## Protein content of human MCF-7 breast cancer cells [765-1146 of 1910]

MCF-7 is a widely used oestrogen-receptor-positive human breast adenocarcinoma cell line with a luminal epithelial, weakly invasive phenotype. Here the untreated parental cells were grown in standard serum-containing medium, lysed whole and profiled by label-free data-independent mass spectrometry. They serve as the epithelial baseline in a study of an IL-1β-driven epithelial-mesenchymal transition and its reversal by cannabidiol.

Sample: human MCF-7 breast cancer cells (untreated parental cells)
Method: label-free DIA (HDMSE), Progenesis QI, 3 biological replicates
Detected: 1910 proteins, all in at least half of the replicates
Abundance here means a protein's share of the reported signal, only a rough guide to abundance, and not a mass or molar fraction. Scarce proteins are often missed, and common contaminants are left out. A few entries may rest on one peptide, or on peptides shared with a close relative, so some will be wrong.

765. DENN domain containing 3 (DENND3) [H0YAY3]	0.026%
766. Aspartyl aminopeptidase (DNPEP) [Q9ULA0]	0.026%
767. Catenin alpha-1 (CTNNA1) [P35221]	0.026%
768. F-actin-capping protein subunit beta (CAPZB) [P47756]	0.026%
769. Polyadenylate-binding protein 1-like (PABPC1L) [Q4VXU2]	0.026%
770. Kinesin family member 5A (KIF5A) [A0A6Q8PGJ3]	0.025%
771. Intermembrane lipid transfer protein VPS13D (VPS13D) [Q5THJ4]	0.025%
772. Trifunctional purine biosynthetic protein adenosine-3 (GART) [P22102]	0.025%
773. Heterogeneous nuclear ribonucleoprotein L RRM domain-containing protein (M0R076)	0.025%
774. Isocitrate dehydrogenase (IDH3A) [H0YL72]	0.025%
775. Histone H2A.V (H2AZ2) [Q71UI9]	0.025%
776. Histone H2A (A0A3B3IS11)	0.025%
777. Enhancer of mRNA-decapping protein 4 (EDC4) [Q6P2E9]	0.025%
778. Cytosolic non-specific dipeptidase (CNDP2) [Q96KP4]	0.025%
779. Y-box-binding protein 2 (YBX2) [Q9Y2T7]	0.025%
780. N-terminal kinase-like protein (SCYL1) [Q96KG9]	0.025%
781. Trafficking from ER to golgi regulator (TFG) [A0A6Q8PH89]	0.025%
782. Eukaryotic translation initiation factor 5B (EIF5B) [A0A087WUT6]	0.025%
783. Calcyclin-binding protein (CACYBP) [Q9HB71]	0.025%
784. 26S proteasome non-ATPase regulatory subunit 13 (PSMD13) [Q9UNM6]	0.025%
785. Sodium/potassium-transporting ATPase subunit alpha-3 (ATP1A3) [P13637]	0.025%
786. Serine/threonine-protein phosphatase 4 regulatory subunit 4 (PPP4R4) [Q6NUP7]	0.025%
787. Sodium/potassium-transporting ATPase subunit alpha (A0A2R8YEY8)	0.025%
788. Small nuclear ribonucleoprotein Sm D1 (SNRPD1) [P62314]	0.025%
789. Voltage-dependent calcium channel subunit alpha-2/delta-3 (CACNA2D3) [Q8IZS8]	0.025%
790. Peptidyl-prolyl cis-trans isomerase FKBP3 (FKBP3) [Q00688]	0.025%
791. 26S proteasome non-ATPase regulatory subunit 6 (PSMD6) [Q15008]	0.025%
792. Serine/arginine-rich splicing factor 2 (SRSF2) [Q01130]	0.025%
793. Mitochondrial adenyl nucleotide antiporter SLC25A24 (SLC25A24) [Q6NUK1]	0.024%
794. GRIP and coiled-coil domain containing 2 (GCC2) [A0A8I5KVA2]	0.024%
795. Dedicator of cytokinesis 2 (DOCK2) [H0YB76]	0.024%
796. Uncharacterized bromodomain-containing protein 10 (BRD10) [Q5HYC2]	0.024%
797. ATP-dependent RNA helicase DHX15 (DHX15) [O43143]	0.024%
798. Myb-binding protein 1A (MYBBP1A) [Q9BQG0]	0.024%
799. Putative protein FAM10A5 (ST13P5) [Q8NFI4]	0.024%
800. Rho GDP-dissociation inhibitor 1 (ARHGDIA) [P52565]	0.024%
801. Histone H2A type 2-B (H2AC21) [Q8IUE6]	0.024%
802. 26S proteasome regulatory subunit 8 (PSMC5) [P62195]	0.024%
803. Transgelin 2 (TAGLN2) [X6RJP6]	0.024%
804. Microtubule-associated protein (MAP2) [A0A024R3Z1]	0.024%
805. Proteasome 20S subunit beta 3 (PSMB3) [A0A087WY10]	0.024%
806. DnaJ homolog subfamily A member 2 (DNAJA2) [O60884]	0.024%
807. Protocadherin Fat 1 (FAT1) [Q14517]	0.024%
808. Putative uncharacterized protein MYH16 (MYH16) [Q9H6N6]	0.024%
809. Large ribosomal subunit protein eL31 (RPL31) [P62899]	0.024%
810. Delta(3,5)-Delta(2,4)-dienoyl-CoA isomerase, mitochondrial (ECH1) [Q13011]	0.024%
811. SPG11 vesicle trafficking associated_ spatacsin (SPG11) [H0YN34]	0.024%
812. Cytosolic purine 5'-nucleotidase (NT5C2) [A0A6Q8PHP0]	0.024%
813. Histone H1.0 (H1-0) [P07305]	0.024%
814. Sarcoplasmic/endoplasmic reticulum calcium ATPase 2 (ATP2A2) [P16615]	0.024%
815. 26S proteasome non-ATPase regulatory subunit 11 (PSMD11) [O00231]	0.024%
816. Ubiquitin-conjugating enzyme E2 variant 1 (UBE2V1) [Q13404]	0.023%
817. Chromodomain-helicase-DNA-binding protein 4 (CHD4) [Q14839]	0.023%
818. Calpain small subunit 1 (CAPNS1) [P04632]	0.023%
819. Hsp90 co-chaperone Cdc37 (CDC37) [Q16543]	0.023%
820. Myosin-6 (MYH6) [P13533]	0.023%
821. Neurobeachin (NBEA) [Q5T321]	0.023%
822. Putative ribosomal protein uL13-like (RPL13AP3) [Q6NVV1]	0.023%
823. Centrosomal protein of 152 kDa (CEP152) [O94986]	0.023%
824. Intersectin-1 (ITSN1) [Q15811]	0.023%
825. Aldehyde dehydrogenase X, mitochondrial (ALDH1B1) [P30837]	0.023%
826. Myosin-1 (MYH1) [P12882]	0.023%
827. DNA replication licensing factor MCM7 (MCM7) [P33993]	0.023%
828. RNA cytosine C(5)-methyltransferase NSUN2 (NSUN2) [Q08J23]	0.023%
829. Serine/threonine-protein kinase mTOR (MTOR) [P42345]	0.023%
830. Cyclin-G-associated kinase (GAK) [O14976]	0.023%
831. Carboxymethylenebutenolidase homolog (CMBL) [Q96DG6]	0.023%
832. Ras-related protein Rab-5B (RAB5B) [P61020]	0.023%
833. Eukaryotic translation initiation factor 4H (EIF4H) [Q15056]	0.023%
834. LPS responsive beige-like anchor protein (LRBA) [A0A494C1L5]	0.023%
835. Cytoskeleton-associated protein 4 (CKAP4) [Q07065]	0.023%
836. NUBP iron-sulfur cluster assembly factor 2_ cytosolic (NUBP2) [H3BQR2]	0.023%
837. Septin-2 (SEPTIN2) [Q15019]	0.023%
838. 1-phosphatidylinositol 4,5-bisphosphate phosphodiesterase gamma-1 (PLCG1) [P19174]	0.023%
839. RRM domain-containing protein (A0A590UK80)	0.022%
840. RANBP2 like and GRIP domain containing 3 (RGPD3) [J3KNE0]	0.022%
841. Aminopeptidase B (RNPEP) [Q9H4A4]	0.022%
842. Zinc finger protein 292 (ZNF292) [J3KNV1]	0.022%
843. Ribosome-binding protein 1 (RRBP1) [Q9P2E9]	0.022%
844. Coiled-coil domain-containing protein 171 (CCDC171) [Q6TFL3]	0.022%
845. Proteasome activator complex subunit 2 (PSME2) [Q9UL46]	0.022%
846. ERO1-like protein alpha (ERO1A) [Q96HE7]	0.022%
847. Tudor domain-containing protein 7 (TDRD7) [Q8NHU6]	0.022%
848. Eukaryotic translation initiation factor 3 subunit L (EIF3L) [B0QY89]	0.022%
849. AFG3 like matrix AAA peptidase subunit 2 (AFG3L2) [A0A8I5QJR7]	0.022%
850. Acetyl-CoA carboxylase 2 (ACACB) [O00763]	0.022%
851. Sorting nexin-1 (SNX1) [Q13596]	0.022%
852. HCG2044781 (PEDS1-UBE2V1) [I3L0A0]	0.022%
853. Insulin degrading enzyme (IDE) [A0A7I2V610]	0.022%
854. Succinate dehydrogenase [ubiquinone] flavoprotein subunit_ mitochondrial (SDHA) [D6RFM5]	0.022%
855. Shootin-1 (SHTN1) [A0MZ66]	0.022%
856. Phosphatidylinositol 5-phosphate 4-kinase type-2 gamma (PIP4K2C) [Q8TBX8]	0.022%
857. RNA binding motif protein, X-linked-like-1 (RBMXL1) [Q96E39]	0.022%
858. Dynactin subunit 1 (DCTN1) [Q14203]	0.022%
859. Contactin-associated protein-like 4 (CNTNAP4) [Q9C0A0]	0.022%
860. Contactin-associated protein-like 4 (A0A590UJB1)	0.022%
861. DNA topoisomerase I, mitochondrial (TOP1MT) [Q969P6]	0.022%
862. Poly(rC)-binding protein 4 (PCBP4) [P57723]	0.022%
863. Protein RCC2 (RCC2) [Q9P258]	0.022%
864. Ankyrin-3 (ANK3) [Q12955]	0.022%
865. Fer-1-like protein 6 (FER1L6) [Q2WGJ9]	0.022%
866. Large ribosomal subunit protein eL19 (RPL19) [P84098]	0.021%
867. Phosphatidylinositol-binding clathrin assembly protein (PICALM) [Q13492]	0.021%
868. Transcription factor BTF3 (BTF3) [A0A7I2V3T6]	0.021%
869. Superoxide dismutase [Cu-Zn] (SOD1) [P00441]	0.021%
870. Nicotinamide phosphoribosyltransferase (NAMPT) [A0A7P0TAS5]	0.021%
871. Importin subunit alpha (KPNA2) [A0A7I2YQE1]	0.021%
872. Acylamino-acid-releasing enzyme (APEH) [P13798]	0.021%
873. Dihydrolipoyl dehydrogenase, mitochondrial (DLD) [P09622]	0.021%
874. Protein phosphatase 1 regulatory subunit 12A (PPP1R12A) [O14974]	0.021%
875. Dipeptidyl peptidase 2 (DPP7) [Q9UHL4]	0.021%
876. Epoxide hydrolase 1 (EPHX1) [P07099]	0.021%
877. Protein transport protein Sec31A (SEC31A) [O94979]	0.021%
878. Copine-3 (CPNE3) [O75131]	0.021%
879. DNA topoisomerase 1 (TOP1) [P11387]	0.021%
880. Intraflagellar transport protein 172 homolog (IFT172) [Q9UG01]	0.021%
881. Lon protease homolog, mitochondrial (LONP1) [P36776]	0.021%
882. von Willebrand factor A domain-containing protein 8 (VWA8) [A3KMH1]	0.021%
883. 26S proteasome regulatory subunit 4 (PSMC1) [P62191]	0.021%
884. RNA transcription, translation and transport factor protein (RTRAF) [Q9Y224]	0.021%
885. F-actin-capping protein subunit alpha-2 (CAPZA2) [P47755]	0.021%
886. Dynamin-2 (DNM2) [P50570]	0.021%
887. WD repeat-containing protein 72 (WDR72) [Q3MJ13]	0.021%
888. Small ribosomal subunit protein eS4, Y isoform 2 (RPS4Y2) [Q8TD47]	0.021%
889. ATP synthase peripheral stalk subunit OSCP, mitochondrial (ATP5PO) [P48047]	0.021%
890. Ephexin-1 (NGEF) [Q8N5V2]	0.02%
891. ADP-ribosylation factor 6 (ARF6) [P62330]	0.02%
892. Coiled-coil domain-containing protein 7 (CCDC7) [Q96M83]	0.02%
893. WD repeat-containing protein 17 (WDR17) [Q8IZU2]	0.02%
894. Trophinin (TRO) [G5E9N2]	0.02%
895. Ubiquitin-conjugating enzyme E2 variant 2 (UBE2V2) [Q15819]	0.02%
896. Cytochrome c (CYCS) [C9JFR7]	0.02%
897. RAB2B_ member RAS oncogene family (RAB2B) [A0A3B3ITL1]	0.02%
898. Dysferlin (DYSF) [O75923]	0.02%
899. Thyroid receptor-interacting protein 11 (TRIP11) [Q15643]	0.02%
900. Myosin IXA (MYO9A) [H3BRD5]	0.02%
901. Synaptotagmin like 2 (SYTL2) [A0A8J9FM55]	0.02%
902. Proteasome subunit alpha type-5 (PSMA5) [P28066]	0.02%
903. Microtubule crosslinking factor 1 (MTCL1) [A0A8Q3SIW6]	0.02%
904. 4-aminobutyrate aminotransferase_ mitochondrial (ABAT) [H3BRN4]	0.02%
905. Septin-7 (SEPTIN7) [Q16181]	0.02%
906. V-type proton ATPase subunit C 1 (ATP6V1C1) [P21283]	0.02%
907. Dynamin-1-like protein (DNM1L) [F8VUJ9]	0.02%
908. Vinculin (VCL) [P18206]	0.02%
909. DNA replication ATP-dependent helicase/nuclease DNA2 (DNA2) [P51530]	0.02%
910. Protein ERGIC-53 (LMAN1) [P49257]	0.02%
911. Uncharacterized protein (A0A7I2YQP7)	0.02%
912. T-complex protein 1 subunit zeta-2 (CCT6B) [Q92526]	0.019%
913. Leucine-rich repeat serine/threonine-protein kinase 1 (LRRK1) [Q38SD2]	0.019%
914. Large ribosomal subunit protein eL38 (RPL38) [P63173]	0.019%
915. Unconventional myosin-Va (MYO5A) [Q9Y4I1]	0.019%
916. Surfeit locus protein 4 (SURF4) [O15260]	0.019%
917. Lysine-specific demethylase 5B (KDM5B) [Q9UGL1]	0.019%
918. Phosphoglucomutase-1 (PGM1) [P36871]	0.019%
919. Prolyl 4-hydroxylase subunit alpha-1 (P4HA1) [P13674]	0.019%
920. MYND-type zinc finger-containing chromatin reader ZMYND8 (ZMYND8) [Q9ULU4]	0.019%
921. Nucleolar RNA helicase 2 (DDX21) [Q9NR30]	0.019%
922. Proteasome subunit alpha type-4 (PSMA4) [P25789]	0.019%
923. Vesicular integral-membrane protein VIP36 (LMAN2) [Q12907]	0.019%
924. Histone-lysine N-methyltransferase 2A (KMT2A) [Q03164]	0.019%
925. GMP synthase [glutamine-hydrolyzing] (GMPS) [P49915]	0.019%
926. Ubiquitin-like FUBI-ribosomal protein eS30 fusion protein (FAU) [P62861]	0.019%
927. CD9 molecule (CD9) [A6NNI4]	0.019%
928. Eukaryotic translation initiation factor 3 subunit D (EIF3D) [O15371]	0.019%
929. EH domain-binding protein 1 (EHBP1) [Q8NDI1]	0.019%
930. CYFIP related Rac1 interactor B (CYRIB) [A0A8V8TMP7]	0.019%
931. Histone deacetylase 1 (HDAC1) [Q13547]	0.019%
932. N-acetylglucosamine-6-sulfatase (GNS) [P15586]	0.019%
933. PH domain leucine-rich repeat-containing protein phosphatase 1 (PHLPP1) [O60346]	0.019%
934. Thioredoxin domain-containing protein 5 (TXNDC5) [Q8NBS9]	0.019%
935. Small ribosomal subunit protein uS12 (RPS23) [P62266]	0.018%
936. Spectrin beta chain (SPTBN2) [A0A087WYQ1]	0.018%
937. Serine/arginine-rich splicing factor 1 (SRSF1) [J3KTL2]	0.018%
938. Stonin-2 (STON2) [Q8WXE9]	0.018%
939. WD repeat-containing protein 7 (WDR7) [Q9Y4E6]	0.018%
940. DNA repair protein RAD50 (RAD50) [Q92878]	0.018%
941. Tripartite motif containing 25 (TRIM25) [A0A3B3IUA7]	0.018%
942. Progesterone receptor (PGR) [P06401]	0.018%
943. Erlin-1 (ERLIN1) [O75477]	0.018%
944. Centrosomal protein 290 (CEP290) [A0A6Q8PGC3]	0.018%
945. Vesicle-associated membrane protein-associated protein A (VAPA) [Q9P0L0]	0.018%
946. Serine/threonine-protein phosphatase 6 regulatory subunit 3 (PPP6R3) [Q5H9R7]	0.018%
947. Coatomer subunit gamma-2 (COPG2) [Q9UBF2]	0.018%
948. Ubiquitin-conjugating enzyme E2 N (UBE2N) [P61088]	0.018%
949. Transcription factor BTF3 homolog 4 (BTF3L4) [Q96K17]	0.018%
950. FERM, ARHGEF and pleckstrin domain-containing protein 1 (FARP1) [Q9Y4F1]	0.018%
951. TBC1 domain family member 15 (TBC1D15) [Q8TC07]	0.018%
952. Serine-threonine kinase receptor-associated protein (STRAP) [Q9Y3F4]	0.018%
953. Nucleobindin-2 (NUCB2) [P80303]	0.018%
954. Ankyrin repeat and KH domain-containing protein 1 (ANKHD1) [Q8IWZ3]	0.018%
955. HEAT repeat-containing protein 6 (HEATR6) [K7EIX2]	0.018%
956. Vimentin (VIM) [P08670]	0.018%
957. Charged multivesicular body protein 4a (CHMP4A) [Q9BY43]	0.018%
958. Eukaryotic translation initiation factor 3 subunit F (EIF3F) [O00303]	0.018%
959. Neurofibromin (NF1) [P21359]	0.018%
960. Serine/threonine-protein phosphatase (PPP5C) [H0YDU8]	0.018%
961. Heat shock 70 kDa protein 4L (HSPA4L) [O95757]	0.018%
962. Proteasome subunit beta type-2 (PSMB2) [P49721]	0.018%
963. ATPase family AAA domain-containing protein 3A (ATAD3A) [Q9NVI7]	0.018%
964. Splicing factor 1 (SF1) [H7C561]	0.018%
965. Leucine-rich repeat- and IQ domain-containing protein 1 (LRRIQ1) [Q96JM4]	0.017%
966. AP-1 complex subunit mu-2 (AP1M2) [Q9Y6Q5]	0.017%
967. Lysine-specific demethylase 5D (KDM5D) [Q9BY66]	0.017%
968. Transmembrane 9 superfamily member (E9PSI1)	0.017%
969. ATP-dependent RNA helicase (DDX1) [A0A7I2V4F0]	0.017%
970. Importin 5 (IPO5) [H0Y8C6]	0.017%
971. ATP5MF-PTCD1 readthrough (ATP5MF-PTCD1) [G3V325]	0.017%
972. eIF5-mimic protein 1 (BZW2) [E7ETZ4]	0.017%
973. Transmembrane protein 94 (TMEM94) [Q12767]	0.017%
974. Small ubiquitin-related modifier 2 (SUMO2) [P61956]	0.017%
975. Eukaryotic translation initiation factor 3 subunit G (EIF3G) [O75821]	0.017%
976. Non-selective voltage-gated ion channel VDAC3 (VDAC3) [Q9Y277]	0.017%
977. Enoyl-CoA delta isomerase 1, mitochondrial (ECI1) [P42126]	0.017%
978. Vacuolar protein sorting-associated protein 35 (VPS35) [Q96QK1]	0.017%
979. Glutamine--tRNA ligase (QARS1) [P47897]	0.017%
980. Serine/threonine-protein kinase 25 (STK25) [O00506]	0.017%
981. Glycine--tRNA ligase (GARS1) [P41250]	0.017%
982. Programmed cell death 10 (PDCD10) [C9J6F3]	0.017%
983. Tricarboxylate transport protein, mitochondrial (SLC25A1) [P53007]	0.017%
984. Xaa-Pro aminopeptidase 3 (XPNPEP3) [Q9NQH7]	0.017%
985. Reticulocalbin-2 (RCN2) [Q14257]	0.017%
986. Heterogeneous nuclear ribonucleoprotein H3 (HNRNPH3) [P31942]	0.017%
987. Serine/threonine-protein phosphatase 2A activator (PTPA) [Q15257]	0.017%
988. Proteasome subunit alpha type-1 (PSMA1) [P25786]	0.017%
989. Serine/arginine-rich splicing factor 8 (SRSF8) [Q9BRL6]	0.017%
990. Serine-threonine kinase receptor-associated protein (EIF3I) [A0A7I2V4C2]	0.017%
991. Protein O-mannosyl-transferase TMTC3 (TMTC3) [Q6ZXV5]	0.017%
992. Coiled-coil domain-containing protein 18 (CCDC18) [J3KP97]	0.017%
993. Eukaryotic translation initiation factor 3 subunit M (EIF3M) [Q7L2H7]	0.017%
994. Aspartyl-tRNA synthetase 2_ mitochondrial (DARS2) [A0A3B3ISK7]	0.017%
995. aldehyde dehydrogenase (NAD(+)) (ALDH7A1) [A0A1B0GW77]	0.017%
996. Myosin light polypeptide 6 (MYL6) [J3KND3]	0.017%
997. Thioredoxin-related transmembrane protein 1 (TMX1) [Q9H3N1]	0.017%
998. Importin-7 (IPO7) [O95373]	0.017%
999. Androglobin (ADGB) [Q8N7X0]	0.017%
1000. Cyclin-dependent kinase 3 (CDK3) [Q00526]	0.017%
1001. Guanine nucleotide-binding protein G(I)/G(S)/G(T) subunit beta-1 (GNB1) [P62873]	0.017%
1002. Large proline-rich protein BAG6 (BAG6) [A0A0G2JK23]	0.017%
1003. Splicing factor 3B subunit 1 (SF3B1) [O75533]	0.017%
1004. Nucleosome assembly protein 1-like 4 (NAP1L4) [Q99733]	0.016%
1005. N-alpha-acetyltransferase 15_ NatA auxiliary subunit (NAA15) [A0A8V8TPI7]	0.016%
1006. 26S proteasome regulatory subunit 7 (PSMC2) [P35998]	0.016%
1007. Septin-9 (SEPTIN9) [Q9UHD8]	0.016%
1008. Receptor expression-enhancing protein 5 (REEP5) [Q00765]	0.016%
1009. Programmed cell death protein 6 (PDCD6) [O75340]	0.016%
1010. Ninein (NIN) [Q8N4C6]	0.016%
1011. TBC1 domain family member 4 (TBC1D4) [O60343]	0.016%
1012. CLIP-associating protein 1 (CLASP1) [Q7Z460]	0.016%
1013. CCR4-NOT transcription complex subunit 1 (CNOT1) [A5YKK6]	0.016%
1014. ATP-binding cassette sub-family C member 5 (ABCC5) [O15440]	0.016%
1015. Golgin subfamily A member 3 (GOLGA3) [Q08378]	0.016%
1016. Eukaryotic initiation factor 4A-III (EIF4A3) [P38919]	0.016%
1017. Protein SGT1 homolog (SUGT1) [Q9Y2Z0]	0.016%
1018. Ryanodine receptor 1 (RYR1) [P21817]	0.016%
1019. Mitochondrial Rho GTPase 2 (RHOT2) [Q8IXI1]	0.016%
1020. Polyadenylate-binding protein 5 (PABPC5) [Q96DU9]	0.016%
1021. ELAV-like protein 1 (ELAVL1) [Q15717]	0.016%
1022. Importin 4 (IPO4) [H0YN14]	0.016%
1023. Peptidase M24 domain-containing protein (H0YIN7)	0.016%
1024. Lysine-specific demethylase 3B (KDM3B) [Q7LBC6]	0.016%
1025. B box-type domain-containing protein (H0Y626)	0.016%
1026. Cohesin subunit SA-1 (STAG1) [Q8WVM7]	0.016%
1027. DEF6 guanine nucleotide exchange factor (DEF6) [H0Y7V7]	0.016%
1028. Early endosome antigen 1 (EEA1) [Q15075]	0.016%
1029. Nuclear transport factor 2 (NUTF2) [P61970]	0.016%
1030. Cytoplasmic FMR1-interacting protein 1 (CYFIP1) [Q7L576]	0.016%
1031. Cullin-2 (CUL2) [Q13617]	0.016%
1032. G protein subunit beta 4 (GNB4) [A0A7I2S2S9]	0.016%
1033. G protein subunit beta 2 (GNB2) [E7EP32]	0.016%
1034. GTF2I repeat domain containing 2 (GTF2IRD2) [A0A494C0I1]	0.016%
1035. Serine/threonine-protein kinase 26 (STK26) [Q9P289]	0.016%
1036. Elongator complex protein 1 (ELP1) [A0A6Q8PHF4]	0.016%
1037. Neurexin-1 (NRXN1) [Q9ULB1]	0.016%
1038. Focal adhesion kinase 1 (PTK2) [E7ESA6]	0.016%
1039. RNA-splicing ligase RtcB homolog (RTCB) [Q9Y3I0]	0.016%
1040. TBC1 domain family member 1 (TBC1D1) [Q86TI0]	0.016%
1041. Sterol carrier protein 2 (SCP2) [P22307]	0.016%
1042. AP-1 complex subunit mu-1 (AP1M1) [Q9BXS5]	0.016%
1043. Large ribosomal subunit protein P1 (RPLP1) [P05386]	0.015%
1044. 26S proteasome non-ATPase regulatory subunit 4 (PSMD4) [P55036]	0.015%
1045. WD repeat and FYVE domain-containing protein 3 (WDFY3) [Q8IZQ1]	0.015%
1046. Ribosomal protein S11 (RPS11) [M0QZC5]	0.015%
1047. Heme-binding protein 1 (HEBP1) [Q9NRV9]	0.015%
1048. Presequence protease, mitochondrial (PITRM1) [Q5JRX3]	0.015%
1049. RNA-binding motif protein, X-linked-like-2 (RBMXL2) [O75526]	0.015%
1050. Spermatid perinuclear RNA-binding protein (STRBP) [Q96SI9]	0.015%
1051. NADH-ubiquinone oxidoreductase 75 kDa subunit, mitochondrial (NDUFS1) [P28331]	0.015%
1052. Synaptic vesicle membrane protein VAT-1 homolog (VAT1) [Q99536]	0.015%
1053. Receptor-type tyrosine-protein phosphatase C (PTPRC) [A0A140TA77]	0.015%
1054. Gamma-synuclein (SNCG) [O76070]	0.015%
1055. Vacuolar protein sorting-associated protein 26A (VPS26A) [O75436]	0.015%
1056. Rotatin (RTTN) [Q86VV8]	0.015%
1057. Neurofascin (NFASC) [O94856]	0.015%
1058. S-adenosylmethionine synthase isoform type-2 (MAT2A) [P31153]	0.015%
1059. Histone acetyltransferase KAT8 (KAT8) [Q9H7Z6]	0.015%
1060. Exportin 7 (XPO7) [E7ESC6]	0.015%
1061. Ribosomal protein S4 Y-linked 1 (RPS4Y1) [C9JEH7]	0.015%
1062. Eukaryotic translation initiation factor 3 subunit J (EIF3J) [O75822]	0.015%
1063. Heterochromatin protein 1-binding protein 3 (HP1BP3) [Q5SSJ5]	0.015%
1064. Signal transducer and activator of transcription (STAT1) [A0A8V8TN81]	0.015%
1065. FRAS1-related extracellular matrix protein 2 (FREM2) [Q5SZK8]	0.015%
1066. Ras-related protein Rab-18 (RAB18) [Q9NP72]	0.015%
1067. DNA helicase (A0A2R8Y445)	0.015%
1068. Neutral amino acid transporter B(0) (SLC1A5) [Q15758]	0.015%
1069. Sepiapterin reductase (SPR) [P35270]	0.015%
1070. Small ubiquitin-related modifier 4 (SUMO4) [Q6EEV6]	0.015%
1071. Glutathione S-transferase omega-1 (GSTO1) [P78417]	0.015%
1072. Catalase (CAT) [P04040]	0.015%
1073. Breakpoint cluster region protein (BCR) [P11274]	0.015%
1074. Phenylalanine--tRNA ligase beta subunit (FARSB) [Q9NSD9]	0.015%
1075. NudC domain-containing protein 1 (NUDCD1) [Q96RS6]	0.015%
1076. Splicing factor 3A subunit 1 (SF3A1) [Q15459]	0.015%
1077. Tyrosine-protein kinase Fyn (FYN) [P06241]	0.015%
1078. ATP synthase F(0) complex subunit f, mitochondrial (ATP5MF) [P56134]	0.015%
1079. Sulfotransferase 1A3 (SULT1A3) [P0DMM9]	0.015%
1080. Band 4.1-like protein 5 (EPB41L5) [Q9HCM4]	0.015%
1081. Protein S100-A13 (S100A13) [Q99584]	0.014%
1082. Rho GTPase-activating protein 29 (ARHGAP29) [Q52LW3]	0.014%
1083. Protein Niban 2 (NIBAN2) [Q96TA1]	0.014%
1084. Zinc finger protein 573 (ZNF573) [K7EL03]	0.014%
1085. Isoleucine--tRNA ligase, mitochondrial (IARS2) [Q9NSE4]	0.014%
1086. Sulfotransferase (SULT1A4) [A0A0A6YYL2]	0.014%
1087. Leukotriene A-4 hydrolase (LTA4H) [P09960]	0.014%
1088. RNA helicase (DDX46) [A0A0C4DG89]	0.014%
1089. Proteasome adapter and scaffold protein ECM29 (ECPAS) [Q5VYK3]	0.014%
1090. DNA replication licensing factor MCM2 (MCM2) [P49736]	0.014%
1091. Jupiter microtubule associated homolog 2 (JPT2) [Q9H910]	0.014%
1092. A-kinase anchor protein 13 (AKAP13) [Q12802]	0.014%
1093. Schlafen family member 11 (SLFN11) [Q7Z7L1]	0.014%
1094. G-rich sequence factor 1 (GRSF1) [Q12849]	0.014%
1095. Probable E3 ubiquitin-protein ligase HERC1 (HERC1) [Q15751]	0.014%
1096. phosphatidylinositol-3_4-bisphosphate 4-phosphatase (INPP4B) [E7EQN9]	0.014%
1097. Putative uncharacterized protein ANP32CP (ANP32CP) [O43423]	0.014%
1098. NBAS subunit of NRZ tethering complex (NBAS) [A2RRP1]	0.014%
1099. ATP synthase subunit O_ mitochondrial (H7C0C1)	0.014%
1100. Ubiquitin specific peptidase 8 (USP8) [H0YM47]	0.014%
1101. SATB homeobox 2 (SATB2) [A0A8V8TPF3]	0.014%
1102. Signal recognition particle subunit SRP54 (SRP54) [P61011]	0.014%
1103. Septin-6 (SEPTIN6) [Q14141]	0.014%
1104. Glutamate receptor ionotropic, NMDA 2A (GRIN2A) [Q12879]	0.014%
1105. Glutathione S-transferase kappa (GSTK1) [E9PFN5]	0.014%
1106. DNA (cytosine-5)-methyltransferase 1 (DNMT1) [P26358]	0.014%
1107. Phosphoenolpyruvate carboxykinase, cytosolic [GTP] (PCK1) [P35558]	0.014%
1108. non-specific serine/threonine protein kinase (CSNK2A1) [E7EU96]	0.014%
1109. DNA mismatch repair protein Msh6 (MSH6) [P52701]	0.014%
1110. Ras-related protein Rap-2c (RAP2C) [Q9Y3L5]	0.014%
1111. Aldo-keto reductase family 1 member C3 (AKR1C3) [A0A0A0MSS8]	0.014%
1112. Serine hydroxymethyltransferase, cytosolic (SHMT1) [P34896]	0.014%
1113. Regulator of microtubule dynamics protein 1 (RMDN1) [H0YB03]	0.014%
1114. Protein phosphatase 3 regulatory subunit B_ alpha (PPP3R1) [F6U1T9]	0.014%
1115. Dynamin-binding protein (DNMBP) [A0A1B0GTX1]	0.014%
1116. Serine/arginine-rich splicing factor 5 (SRSF5) [Q13243]	0.014%
1117. Aly/REF export factor (ALYREF) [E9PB61]	0.014%
1118. E3 ubiquitin-protein ligase HERC2 (HERC2) [O95714]	0.014%
1119. AP-1 complex subunit gamma (AP2A2) [A0A8I5KPP9]	0.014%
1120. Methylcrotonoyl-CoA carboxylase beta chain, mitochondrial (MCCC2) [Q9HCC0]	0.014%
1121. AP-2 complex subunit alpha-1 (AP2A1) [O95782]	0.014%
1122. Large ribosomal subunit protein eL34 (RPL34) [P49207]	0.013%
1123. V-type proton ATPase catalytic subunit A (ATP6V1A) [P38606]	0.013%
1124. Histone-lysine N-methyltransferase 2C (KMT2C) [Q8NEZ4]	0.013%
1125. General transcription factor II-I (GTF2I) [P78347]	0.013%
1126. Centrosomal protein of 170 kDa (CEP170) [Q5SW79]	0.013%
1127. EF-hand domain-containing protein (H7BYZ3)	0.013%
1128. Ferrochelatase, mitochondrial (FECH) [P22830]	0.013%
1129. Cytoplasmic FMR1-interacting protein 2 (CYFIP2) [Q96F07]	0.013%
1130. RNA-binding protein 14 (RBM14) [Q96PK6]	0.013%
1131. Serine/threonine-protein phosphatase 2A 56 kDa regulatory subunit (PPP2R5D) [E9PFR3]	0.013%
1132. 26S proteasome non-ATPase regulatory subunit 14 (PSMD14) [O00487]	0.013%
1133. Putative glutamine amidotransferase-like class 1 domain-containing protein 3B_ mitochondrial (GATD3B) [A0A0B4J2D5]	0.013%
1134. Protein arginine N-methyltransferase 5 (PRMT5) [O14744]	0.013%
1135. RAB3 GTPase activating non-catalytic protein subunit 2 (RAB3GAP2) [A0A8I5QJG4]	0.013%
1136. Cytosol aminopeptidase (LAP3) [P28838]	0.013%
1137. Centrosome-associated protein CEP250 (CEP250) [Q9BV73]	0.013%
1138. Guanine nucleotide-binding protein G(s) subunit alpha isoforms XLas (GNAS) [Q5JWF2]	0.013%
1139. Glutamine amidotransferase-like class 1 domain-containing protein 3, mitochondrial (GATD3) [P0DPI2]	0.013%
1140. DNA polymerase epsilon catalytic subunit (POLE) [F5H1D6]	0.013%
1141. Mitogen-activated protein kinase 13 (MAPK13) [O15264]	0.013%
1142. Phosphoribosylformylglycinamidine synthase (PFAS) [O15067]	0.013%
1143. Protein mono-ADP-ribosyltransferase PARP14 (PARP14) [Q460N5]	0.013%
1144. Sorting nexin-13 (SNX13) [Q9Y5W8]	0.013%
1145. WASH complex subunit 5 (WASHC5) [Q12768]	0.013%
1146. Unconventional myosin-VI (MYO6) [Q9UM54]	0.013%